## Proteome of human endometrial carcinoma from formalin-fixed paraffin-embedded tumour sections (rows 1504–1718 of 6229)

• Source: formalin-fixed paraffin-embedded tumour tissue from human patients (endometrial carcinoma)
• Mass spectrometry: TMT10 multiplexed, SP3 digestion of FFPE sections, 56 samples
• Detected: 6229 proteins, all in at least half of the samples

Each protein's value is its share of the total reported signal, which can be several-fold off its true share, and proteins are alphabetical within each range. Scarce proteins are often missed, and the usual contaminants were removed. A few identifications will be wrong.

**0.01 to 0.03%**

| symbol | description |
| --- | --- |
| AARS2 | Alanine--tRNA ligase, mitochondrial |
| ACSF2 | Medium-chain acyl-CoA ligase ACSF2, mitochondrial |
| ACY1 | Aminoacylase-1 |
| ADSL | Adenylosuccinate lyase |
| ALDH3A2 | Aldehyde dehydrogenase family 3 member A2 |
| APOA2 | Apolipoprotein A-II |
| APPL1 | DCC-interacting protein 13-alpha |
| ARFIP1 | Arfaptin-1 |
| ARHGAP17 | Rho GTPase-activating protein 17 |
| ARID1B | AT-rich interactive domain-containing protein 1B |
| ATOX1 | Copper transport protein ATOX1 |
| ATP2C1 | Calcium-transporting ATPase type 2C member 1 |
| ATP5MG | ATP synthase F(0) complex subunit g, mitochondrial |
| ATP5PB | ATP synthase peripheral stalk subunit b, mitochondrial |
| BAG6 | Large proline-rich protein BAG6 |
| BCAT1 | Branched-chain-amino-acid aminotransferase, cytosolic |
| BPTF | Nucleosome-remodeling factor subunit BPTF |
| BRD4 | Bromodomain-containing protein 4 |
| C6 | Complement component C6 |
| C7 | Complement component C7 |
| CAPN2 | Calpain-2 catalytic subunit |
| CAPNS1 | Calpain small subunit 1 |
| CARHSP1 | Calcium-regulated heat-stable protein 1 |
| CAVIN3 | Caveolae-associated protein 3 |
| CD151 | CD151 antigen |
| CD163 | Scavenger receptor cysteine-rich type 1 protein M130 |
| CD47 | Leukocyte surface antigen CD47 |
| CD74 | HLA class II histocompatibility antigen gamma chain |
| CHLSN | Protein cholesin |
| CHMP2B | Charged multivesicular body protein 2b |
| CHMP5 | Charged multivesicular body protein 5 |
| CLPX | ATP-dependent clpX-like chaperone, mitochondrial |
| CNPY2 | Protein canopy homolog 2 |
| COG1 | Conserved oligomeric Golgi complex subunit 1 |
| COMT | Catechol O-methyltransferase |
| COPS4 | COP9 signalosome complex subunit 4 |
| COX5A | Cytochrome c oxidase subunit 5A, mitochondrial |
| CPNE3 | Copine-3 |
| CPSF1 | Cleavage and polyadenylation specificity factor subunit 1 |
| CPSF7 | Cleavage and polyadenylation specificity factor subunit 7 |
| CPT1A | Carnitine O-palmitoyltransferase 1, liver isoform |
| CPT2 | Carnitine O-palmitoyltransferase 2, mitochondrial |
| CRK | Adapter molecule crk |
| CUL1 | Cullin-1 |
| CUL5 | Cullin-5 |
| CYB5R3 | NADH-cytochrome b5 reductase 3 |
| DCPS | m7GpppX diphosphatase |
| DCXR | L-xylulose reductase |
| DENR | Density-regulated protein |
| DFFA | DNA fragmentation factor subunit alpha |
| DHRS4 | Dehydrogenase/reductase SDR family member 4 |
| DHX16 | Pre-mRNA-splicing factor ATP-dependent RNA helicase DHX16 |
| DIP2B | Disco-interacting protein 2 homolog B |
| DLG1 | Disks large homolog 1 |
| DNAJA1 | DnaJ homolog subfamily A member 1 |
| EBNA1BP2 | Probable rRNA-processing protein EBP2 |
| EHD1 | EH domain-containing protein 1 |
| EIF2AK2 | Interferon-induced, double-stranded RNA-activated protein kinase |
| EIF4H | Eukaryotic translation initiation factor 4H |
| EPB41 | Protein 4.1 |
| EPS15 | Epidermal growth factor receptor substrate 15 |
| ERH | Enhancer of rudimentary homolog |
| EVL | Ena/VASP-like protein |
| EXOC7 | Exocyst complex component 7 |
| F2 | Prothrombin |
| FAM98B | Protein FAM98B |
| FBLN2 | Fibulin-2 |
| FKBP5 | Peptidyl-prolyl cis-trans isomerase FKBP5 |
| FKBP8 | Peptidyl-prolyl cis-trans isomerase FKBP8 |
| FMR1 | Fragile X messenger ribonucleoprotein 1 |
| FNBP1L | Formin-binding protein 1-like |
| FTSJ3 | pre-rRNA 2'-O-ribose RNA methyltransferase FTSJ3 |
| FXR1 | RNA-binding protein FXR1 |
| FYTTD1 | UAP56-interacting factor |
| GAK | Cyclin-G-associated kinase |
| GATM | Glycine amidinotransferase, mitochondrial |
| GBP2 | Guanylate-binding protein 2 |
| GCC2 | GRIP and coiled-coil domain-containing protein 2 |
| GFUS | GDP-L-fucose synthase |
| GGCT | Gamma-glutamylcyclotransferase |
| GMPR2 | GMP reductase 2 |
| GNAS | Guanine nucleotide-binding protein G(s) subunit alpha isoforms XLas |
| GOLGA2 | Golgin subfamily A member 2 |
| GPS1 | COP9 signalosome complex subunit 1 |
| GTF3C1 | General transcription factor 3C polypeptide 1 |
| HBD | Hemoglobin subunit delta |
| HBS1L | HBS1-like protein |
| HID1 | Protein HID1 |
| HKDC1 | Hexokinase HKDC1 |
| HMGN3 | High mobility group nucleosome-binding domain-containing protein 3 |
| IDE | Insulin-degrading enzyme |
| IGF2BP3 | Insulin-like growth factor 2 mRNA-binding protein 3 |
| IGHG4 | Immunoglobulin heavy constant gamma 4 |
| IL16 | Pro-interleukin-16 |
| IMPA1 | Inositol monophosphatase 1 |
| INF2 | Inverted formin-2 |
| IRGQ | Immunity-related GTPase family Q protein |
| ITIH1 | Inter-alpha-trypsin inhibitor heavy chain H1 |
| ITPR1 | Inositol 1,4,5-trisphosphate-gated calcium channel ITPR1 |
| LARS2 | Leucine--tRNA ligase, mitochondrial |
| LEMD3 | Inner nuclear membrane protein Man1 |
| LIG3 | DNA ligase 3 |
| MAOA | Amine oxidase [flavin-containing] A |
| MAP2K6 | Dual specificity mitogen-activated protein kinase kinase 6 |
| MAP7D1 | MAP7 domain-containing protein 1 |
| MCCC1 | Methylcrotonoyl-CoA carboxylase subunit alpha, mitochondrial |
| MIA2 | Melanoma inhibitory activity protein 2 |
| MICAL1 | [F-actin]-monooxygenase MICAL1 |
| MOV10 | Helicase MOV-10 |
| MPST | 3-mercaptopyruvate sulfurtransferase |
| MRPL45 | Large ribosomal subunit protein mL45 |
| MTPN | Myotrophin |
| MXRA5 | Matrix-remodeling-associated protein 5 |
| MYDGF | Myeloid-derived growth factor |
| MYL9 | Myosin regulatory light polypeptide 9 |
| NAA50 | N-alpha-acetyltransferase 50 |
| NAGK | N-acetyl-D-glucosamine kinase |
| NAPA | Alpha-soluble NSF attachment protein |
| NAT10 | RNA cytidine acetyltransferase |
| NCOA5 | Nuclear receptor coactivator 5 |
| NDRG2 | Protein NDRG2 |
| NDUFB11 | NADH dehydrogenase [ubiquinone] 1 beta subcomplex subunit 11, mitochondrial |
| NDUFV1 | NADH dehydrogenase [ubiquinone] flavoprotein 1, mitochondrial |
| NECAP2 | Adaptin ear-binding coat-associated protein 2 |
| NECTIN2 | Nectin-2 |
| NHLRC2 | NHL repeat-containing protein 2 |
| NIBAN1 | Protein Niban 1 |
| NT5E | 5'-nucleotidase |
| NUCB2 | Nucleobindin-2 |
| NUDT21 | Cleavage and polyadenylation specificity factor subunit 5 |
| NUP133 | Nuclear pore complex protein Nup133 |
| NUP88 | Nuclear pore complex protein Nup88 |
| PAK1 | Serine/threonine-protein kinase PAK 1 |
| PALM2AKAP2 | PALM2-AKAP2 fusion protein |
| PAPOLA | Poly(A) polymerase alpha |
| PARP9 | Protein mono-ADP-ribosyltransferase PARP9 |
| PCOLCE | Procollagen C-endopeptidase enhancer 1 |
| PDCD5 | Programmed cell death protein 5 |
| PDE12 | 2',5'-phosphodiesterase 12 |
| PDHX | Pyruvate dehydrogenase protein X component, mitochondrial |
| PGAM5 | Serine/threonine-protein phosphatase PGAM5, mitochondrial |
| PHF5A | PHD finger-like domain-containing protein 5A |
| PHIP | PH-interacting protein |
| PKN1 | Serine/threonine-protein kinase N1 |
| PMPCA | Mitochondrial-processing peptidase subunit alpha |
| POGZ | Pogo transposable element with ZNF domain |
| PPA2 | Inorganic pyrophosphatase 2, mitochondrial |
| PPFIBP1 | Liprin-beta-1 |
| PPM1B | Protein phosphatase 1B |
| PPP1R7 | Protein phosphatase 1 regulatory subunit 7 |
| PPP4R3A | Serine/threonine-protein phosphatase 4 regulatory subunit 3A |
| PPP5C | Serine/threonine-protein phosphatase 5 |
| PRKRA | Interferon-inducible double-stranded RNA-dependent protein kinase activator A |
| PRKRIP1 | PRKR-interacting protein 1 |
| PSMB1 | Proteasome subunit beta type-1 |
| PSMB10 | Proteasome subunit beta type-10 |
| PSMB4 | Proteasome subunit beta type-4 |
| PSMD5 | 26S proteasome non-ATPase regulatory subunit 5 |
| PTGS1 | Prostaglandin G/H synthase 1 |
| PTPN12 | Tyrosine-protein phosphatase non-receptor type 12 |
| PTPN23 | Tyrosine-protein phosphatase non-receptor type 23 |
| PUM1 | Pumilio homolog 1 |
| PXN | Paxillin |
| RAB13 | Ras-related protein Rab-13 |
| RAB14 | Ras-related protein Rab-14 |
| RAB5A | Ras-related protein Rab-5A |
| RAB5C | Ras-related protein Rab-5C |
| RAB8A | Ras-related protein Rab-8A |
| RANBP3 | Ran-binding protein 3 |
| RBBP6 | E3 ubiquitin-protein ligase RBBP6 |
| RBM12 | RNA-binding protein 12 |
| RELA | Transcription factor p65 |
| RNF20 | E3 ubiquitin-protein ligase BRE1A |
| RPL36 | Large ribosomal subunit protein eL36 |
| RPRD2 | Regulation of nuclear pre-mRNA domain-containing protein 2 |
| RRP12 | RRP12-like protein |
| RSF1 | Remodeling and spacing factor 1 |
| S100A4 | Protein S100-A4 |
| SCAF11 | Protein SCAF11 |
| SCAMP3 | Secretory carrier-associated membrane protein 3 |
| SCPEP1 | Retinoid-inducible serine carboxypeptidase |
| SDHB | Succinate dehydrogenase [ubiquinone] iron-sulfur subunit, mitochondrial |
| SF3A2 | Splicing factor 3A subunit 2 |
| SFXN1 | Sideroflexin-1 |
| SH3BP1 | SH3 domain-binding protein 1 |
| SH3GLB1 | Endophilin-B1 |
| SH3KBP1 | SH3 domain-containing kinase-binding protein 1 |
| SIN3A | Paired amphipathic helix protein Sin3a |
| SKP1 | S-phase kinase-associated protein 1 |
| SMC2 | Structural maintenance of chromosomes protein 2 |
| SMC4 | Structural maintenance of chromosomes protein 4 |
| SNX9 | Sorting nexin-9 |
| SPART | Spartin |
| SPATS2L | SPATS2-like protein |
| SPINT1 | Kunitz-type protease inhibitor 1 |
| STAU1 | Double-stranded RNA-binding protein Staufen homolog 1 |
| STUB1 | E3 ubiquitin-protein ligase CHIP |
| SUPT5H | Transcription elongation factor SPT5 |
| TACC1 | Transforming acidic coiled-coil-containing protein 1 |
| TACSTD2 | Tumor-associated calcium signal transducer 2 |
| TFAM | Transcription factor A, mitochondrial |
| TMED10 | Transmembrane emp24 domain-containing protein 10 |
| TMEM214 | Transmembrane protein 214 |
| TMOD1 | Tropomodulin-1 |
| TRIP10 | Cdc42-interacting protein 4 |
| TRIP6 | Thyroid receptor-interacting protein 6 |
| TWF1 | Twinfilin-1 |
| TXLNA | Alpha-taxilin |
| UBE2M | NEDD8-conjugating enzyme Ubc12 |
| VAC14 | Protein VAC14 homolog |
| WDR11 | WD repeat-containing protein 11 |
| YTHDF3 | YTH domain-containing family protein 3 |
| ZC2HC1A | Zinc finger C2HC domain-containing protein 1A |
| ZMYND8 | MYND-type zinc finger-containing chromatin reader ZMYND8 |
| ZNF512 | Zinc finger protein 512 |